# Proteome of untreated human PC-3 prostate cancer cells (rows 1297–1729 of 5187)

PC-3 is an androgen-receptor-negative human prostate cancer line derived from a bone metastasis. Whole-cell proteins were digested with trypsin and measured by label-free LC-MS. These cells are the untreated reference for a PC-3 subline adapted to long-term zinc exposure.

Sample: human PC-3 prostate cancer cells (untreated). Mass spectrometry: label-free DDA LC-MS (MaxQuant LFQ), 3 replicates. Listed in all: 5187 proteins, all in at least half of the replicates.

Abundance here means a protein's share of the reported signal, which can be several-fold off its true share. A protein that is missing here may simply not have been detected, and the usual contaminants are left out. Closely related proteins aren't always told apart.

rank,gene name,abundance (ppm),found in
1297,DNAJC8,93,3/3
1298,NOP9,93,3/3
1299,SELENBP1,93,3/3
1300,CCDC124,92,3/3
1301,SYMPK,92,3/3
1302,COPS3,92,3/3
1303,HEXB,92,3/3
1304,ACBD3,92,3/3
1305,PELP1,91,3/3
1306,CLGN,91,3/3
1307,CD9,91,3/3
1308,FAM50A,91,3/3
1309,SNW1,91,3/3
1310,SAMM50,91,3/3
1311,POGLUT3,91,3/3
1312,PTPN1,90,3/3
1313,TMX3,90,3/3
1314,CHTOP,90,3/3
1315,H1-10,90,3/3
1316,HADH,90,3/3
1317,COX6C,90,3/3
1318,UBE2D2,89,3/3
1319,CUL5,89,3/3
1320,KPNA2,89,3/3
1321,CENPK,89,3/3
1322,PPP1R12A,89,3/3
1323,TMEM205,89,3/3
1324,PMPCA,89,3/3
1325,TUBB8/TUBB8B,89,2/3
1326,DTD1,88,3/3
1327,NCLN,88,3/3
1328,CISD1,88,3/3
1329,COPS6,88,3/3
1330,TTN,88,3/3
1331,KPNA6,88,3/3
1332,DNAJA2,88,3/3
1333,KRR1,88,3/3
1334,SEL1L,87,3/3
1335,RPS6KA1,87,3/3
1336,SMC2,87,3/3
1337,DNAJC5,87,3/3
1338,TOMM22,87,3/3
1339,RBM4,87,3/3
1340,DARS2,87,3/3
1341,NRDC,86,3/3
1342,ZMPSTE24,86,3/3
1343,TP53BP2,86,3/3
1344,PYCR2,86,3/3
1345,TNPO2,86,3/3
1346,PSME3,86,3/3
1347,PARG,86,3/3
1348,LARS2,85,3/3
1349,HSDL2,85,3/3
1350,LYAR,85,3/3
1351,NUP160,85,3/3
1352,STK26,85,3/3
1353,ME2,85,3/3
1354,HK2,85,3/3
1355,UBXN1,85,3/3
1356,PTPA,85,3/3
1357,PWP2,85,3/3
1358,OPLAH,85,3/3
1359,POFUT1,84,3/3
1360,GUK1,84,3/3
1361,MRPS27,84,3/3
1362,MESD,84,3/3
1363,GRHPR,84,3/3
1364,ACAD9,84,3/3
1365,STOML2,84,3/3
1366,SMC4,84,3/3
1367,PML,84,3/3
1368,DNPEP,84,3/3
1369,DYNLL2,84,3/3
1370,PTGES3,83,3/3
1371,CIRBP,83,3/3
1372,NUDT5,83,3/3
1373,PAFAH1B1,83,3/3
1374,EPB41L2,83,3/3
1375,STX5,83,3/3
1376,AHCYL1,83,3/3
1377,UMPS,83,3/3
1378,CAPRIN1,83,3/3
1379,USP10,83,3/3
1380,DNAJC13,83,3/3
1381,PLOD3,83,3/3
1382,NIPSNAP2,83,3/3
1383,DNAJB1,83,3/3
1384,SPR,83,3/3
1385,PMPCB,83,3/3
1386,ILK,82,3/3
1387,RAB21,82,3/3
1388,SERPINB8,82,3/3
1389,KPNA4,82,3/3
1390,ALDOC,82,3/3
1391,NDUFA8,82,3/3
1392,PKP1,82,3/3
1393,PARVA,82,3/3
1394,PSPH,82,3/3
1395,EIF4E,82,3/3
1396,GGH,82,3/3
1397,AKR7A2,82,3/3
1398,METAP1,81,3/3
1399,TRMT6,81,3/3
1400,ITPR3,81,3/3
1401,GTF2F2,81,3/3
1402,NEFL,81,3/3
1403,NAA10,81,3/3
1404,PDS5B,81,3/3
1405,SEPTIN10,81,3/3
1406,DBI,81,3/3
1407,CMBL,81,3/3
1408,ERAP1,80,3/3
1409,FTSJ3,80,3/3
1410,NUP50,80,3/3
1411,XPNPEP1,80,3/3
1412,CNP,79,3/3
1413,SFXN3,79,3/3
1414,DRG1,79,3/3
1415,ADISSP,79,3/3
1416,YKT6,79,3/3
1417,SCRN1,79,3/3
1418,CNN2,79,3/3
1419,TMEM70,79,3/3
1420,ELOB,79,3/3
1421,ARHGEF1,79,3/3
1422,PLP2,79,3/3
1423,IGF2R,79,3/3
1424,UBE2O,79,3/3
1425,RRP9,79,3/3
1426,TUBB4A,79,3/3
1427,CRKL,79,3/3
1428,RAB3GAP2,78,3/3
1429,TBL3,78,3/3
1430,TMCO1,78,3/3
1431,UNC45A,78,3/3
1432,CLPB,78,3/3
1433,TIMM50,78,3/3
1434,METTL13,78,3/3
1435,SRSF5,78,3/3
1436,CPSF6,78,3/3
1437,XPO5,78,3/3
1438,MTREX,78,3/3
1439,UROD,78,3/3
1440,SPCS2,78,3/3
1441,RAVER1,78,3/3
1442,TARS2,77,3/3
1443,CDK11B/CDK11A,77,3/3
1444,MAD1L1,77,3/3
1445,GIPC1,77,3/3
1446,FAF2,77,3/3
1447,GSDMD,77,3/3
1448,PEA15,77,3/3
1449,GEMIN5,77,3/3
1450,PMVK,77,3/3
1451,PANK4,77,3/3
1452,CSRP1,77,3/3
1453,TM9SF4,77,3/3
1454,COPZ1,77,3/3
1455,TRUB1,77,3/3
1456,RAI14,77,3/3
1457,ATP1B3,77,3/3
1458,MKI67,77,3/3
1459,ZC3H14,77,3/3
1460,WDHD1,77,3/3
1461,TTC1,77,3/3
1462,PBDC1,77,3/3
1463,ADRM1,76,3/3
1464,MYO1E,76,3/3
1465,MYO5A,76,3/3
1466,MTHFD2,76,3/3
1467,THAP12,76,3/3
1468,SEC23IP,76,3/3
1469,BROX,76,3/3
1470,DBNL,76,3/3
1471,MAP1S,75,3/3
1472,HMGA2,75,3/3
1473,TSNAX,75,3/3
1474,RAB8A,75,3/3
1475,CPT2,75,3/3
1476,ERGIC2,75,3/3
1477,VWA8,75,3/3
1478,WDR77,75,3/3
1479,SMS,75,3/3
1480,LSM4,75,3/3
1481,NUP54,75,3/3
1482,PLPBP,75,3/3
1483,NCBP1,74,3/3
1484,ISOC1,74,3/3
1485,ARL1,74,3/3
1486,SLC25A22,74,3/3
1487,HSPBP1,74,3/3
1488,PDCD5,74,3/3
1489,SUGT1,74,3/3
1490,NDUFA13,74,3/3
1491,EIF1,74,3/3
1492,CFL2,74,3/3
1493,SCARB2,74,3/3
1494,PPP3CA,74,3/3
1495,PICALM,74,3/3
1496,ATP1B1,74,3/3
1497,CUTA,74,3/3
1498,PPAT,73,3/3
1499,SRSF10,73,3/3
1500,SGTA,73,3/3
1501,DHX36,73,3/3
1502,HIBCH,73,3/3
1503,SEC16A,73,3/3
1504,TMED7,73,3/3
1505,ACAT2,73,3/3
1506,COPS5,73,3/3
1507,KLC1,73,3/3
1508,PATL1,73,3/3
1509,PLRG1,72,3/3
1510,DNMT1,72,3/3
1511,MYG1,72,3/3
1512,GLRX,72,3/3
1513,ARFGEF1,72,3/3
1514,NUP107,72,3/3
1515,TRMT1,72,3/3
1516,SLK,72,3/3
1517,ACOT1,71,3/3
1518,TBCD,71,3/3
1519,RMDN1,71,3/3
1520,SKP1,71,3/3
1521,ATG3,71,3/3
1522,SYAP1,71,3/3
1523,TPM1,71,3/3
1524,AKAP9,71,3/3
1525,YLPM1,71,3/3
1526,PGRMC2,71,3/3
1527,FKBP2,70,3/3
1528,MTPN,70,3/3
1529,NCAPD2,70,3/3
1530,PPP6R3,70,3/3
1531,NAGK,70,3/3
1532,HLA-H,70,3/3
1533,PABPN1,70,3/3
1534,PDP1,70,3/3
1535,DNAJC11,70,3/3
1536,RAB3GAP1,70,3/3
1537,GMPPA,70,3/3
1538,MIA3,70,3/3
1539,NDUFA10,70,3/3
1540,PDIA5,69,3/3
1541,SEC61B,69,3/3
1542,UBE2K,69,3/3
1543,LAS1L,69,3/3
1544,UTP20,69,3/3
1545,MAGT1,69,3/3
1546,UTP18,69,3/3
1547,SF3A2,69,3/3
1548,RFC4,69,3/3
1549,EIF2B3,69,3/3
1550,UQCRB,69,3/3
1551,SNX3,69,3/3
1552,AK3,69,3/3
1553,GORASP2,68,3/3
1554,ADSS2,68,3/3
1555,SMU1,68,3/3
1556,TUBG1/TUBG2,68,3/3
1557,LYPLA2,68,3/3
1558,SLC16A1,68,3/3
1559,GOLGA4,68,3/3
1560,TRRAP,68,3/3
1561,PSMF1,68,3/3
1562,CHMP2A,68,3/3
1563,ITPA,68,3/3
1564,JUP,67,3/3
1565,PTRH2,67,3/3
1566,MVP,67,3/3
1567,PPP2R2A,67,3/3
1568,ACY1,67,3/3
1569,RAP2B,67,3/3
1570,COG1,67,3/3
1571,PPOX,67,3/3
1572,AHCTF1,67,3/3
1573,USP39,67,3/3
1574,MAGED2,66,3/3
1575,CRIP2,66,3/3
1576,SLC4A7,66,3/3
1577,EIF3K,66,3/3
1578,SNRPF,66,3/3
1579,CERS2,66,3/3
1580,UTP14A,66,3/3
1581,CSNK2B,66,3/3
1582,LUC7L3,66,3/3
1583,WDR82,66,3/3
1584,RIC8A,66,3/3
1585,ACOT13,66,3/3
1586,NUCB2,66,3/3
1587,APP,65,3/3
1588,MYADM,65,3/3
1589,MACROD1,65,3/3
1590,WDR43,65,3/3
1591,MRI1,65,3/3
1592,GBF1,65,3/3
1593,PAPSS1,65,3/3
1594,SEC13,65,3/3
1595,DAZAP1,65,3/3
1596,UFD1,65,3/3
1597,NOL6,65,3/3
1598,MARCKSL1,65,2/3
1599,SLTM,65,3/3
1600,CDK2,65,3/3
1601,COPS7B,65,3/3
1602,PRPF3,65,3/3
1603,PDE12,65,3/3
1604,LAMTOR1,65,3/3
1605,EGFR,65,3/3
1606,SUPT5H,64,3/3
1607,PRPSAP1,64,3/3
1608,DDAH2,64,3/3
1609,RAD21,64,3/3
1610,TUBA1A,64,3/3
1611,POLD1,64,3/3
1612,MSH2,64,3/3
1613,KGD4,64,3/3
1614,PRKRA,64,3/3
1615,PALLD,64,3/3
1616,UCHL5,64,3/3
1617,BLM,64,3/3
1618,IST1,64,3/3
1619,SNAP23,64,3/3
1620,TSG101,64,3/3
1621,MOB1A/MOB1B,64,3/3
1622,GALK1,64,3/3
1623,L2HGDH,64,3/3
1624,TBL2,64,3/3
1625,PKP3,63,3/3
1626,NT5DC2,63,3/3
1627,THYN1,63,3/3
1628,PTGR1,63,3/3
1629,ARF6,63,3/3
1630,CIAPIN1,63,3/3
1631,GLB1,63,3/3
1632,INF2,63,3/3
1633,ATAD3B,63,3/3
1634,IGBP1,63,3/3
1635,OTUD6B,63,3/3
1636,PRRC2A,63,3/3
1637,YES1,63,3/3
1638,PPP1CB,63,3/3
1639,ESRP1,63,3/3
1640,NOC3L,63,3/3
1641,LPP,63,3/3
1642,WDR3,62,3/3
1643,PPP2R5D,62,3/3
1644,SMARCA4,62,3/3
1645,CALD1,62,3/3
1646,SLC1A5,62,3/3
1647,RPF2,62,3/3
1648,MAN2B1,62,3/3
1649,FUT8,62,3/3
1650,CTSB,61,3/3
1651,PRMT3,61,3/3
1652,HGS,61,3/3
1653,NOLC1,61,3/3
1654,ZC3HAV1,61,3/3
1655,BTF3L4,61,3/3
1656,NCSTN,61,3/3
1657,ACOX3,61,3/3
1658,VPS4A,61,3/3
1659,GNPNAT1,61,3/3
1660,TBRG4,61,3/3
1661,CUL1,61,3/3
1662,RRS1,61,3/3
1663,NDUFV1,61,3/3
1664,GNA11,61,3/3
1665,MGST3,61,3/3
1666,SMARCE1,61,3/3
1667,LANCL1,61,3/3
1668,VAMP3,61,3/3
1669,RAE1,61,3/3
1670,EIF1AX,61,3/3
1671,ETHE1,61,3/3
1672,GNS,61,3/3
1673,PRKAA1,61,3/3
1674,PAIP1,60,3/3
1675,ATP6AP1,60,3/3
1676,SQSTM1,60,3/3
1677,MRPS23,60,3/3
1678,LSM6,60,3/3
1679,ROCK1,60,3/3
1680,MIX23,60,3/3
1681,TNS3,60,3/3
1682,MARK2,60,3/3
1683,MRPS22,60,3/3
1684,OCIAD1,60,3/3
1685,UPP1,60,3/3
1686,GYG1,60,3/3
1687,LXN,60,3/3
1688,VPS33A,60,3/3
1689,SRP9,60,3/3
1690,ERP44,60,3/3
1691,VPS16,60,3/3
1692,GRSF1,60,3/3
1693,BLMH,60,3/3
1694,CNOT6L/CNOT6,60,3/3
1695,NDUFB10,60,3/3
1696,HSD17B2,60,3/3
1697,AIMP2,60,3/3
1698,RBM27,60,3/3
1699,DAD1,60,3/3
1700,TMEM214,60,3/3
1701,TMEM33,60,3/3
1702,PSMG1,59,3/3
1703,HMBS,59,3/3
1704,PLCB3,59,3/3
1705,PACSIN2,59,3/3
1706,HMGN5,59,3/3
1707,MAPK14,59,3/3
1708,ACSF2,59,3/3
1709,CD47,59,3/3
1710,TMED4,59,3/3
1711,SURF4,59,3/3
1712,BAZ1B,59,3/3
1713,JPT2,59,3/3
1714,RTN1,59,3/3
1715,SYNGR2,59,3/3
1716,VAMP8,59,3/3
1717,GRWD1,59,3/3
1718,WASHC5,59,3/3
1719,RTCA,59,3/3
1720,CDC42,58,3/3
1721,MRPL1,58,3/3
1722,UTP15,58,3/3
1723,DDX50,58,3/3
1724,NRP1,58,3/3
1725,NOC4L,58,3/3
1726,DUSP3,58,3/3
1727,MECP2,58,3/3
1728,CKMT1A,58,3/3
1729,NPC1,58,3/3